PF3D7_1223400 (Phospholipid-transporting ATPase, putative), Plasmodium falciparum

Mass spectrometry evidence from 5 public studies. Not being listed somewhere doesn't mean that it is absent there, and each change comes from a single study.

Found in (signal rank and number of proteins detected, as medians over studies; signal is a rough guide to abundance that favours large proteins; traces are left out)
gametocytes  rank 470 of 4300 (1 study)
asexual blood stage (Plasmodium falciparum with Homo sapiens)  rank 840 of 5900 (1 study)
cultured cells (Plasmodium falciparum with Homo sapiens)  rank 700 of 2500 (1 study)
cultured cells  rank 950 of 3800 (2 studies, 840 to 1100)
stage V gametocytes  rank 1000 of 2300 (1 study)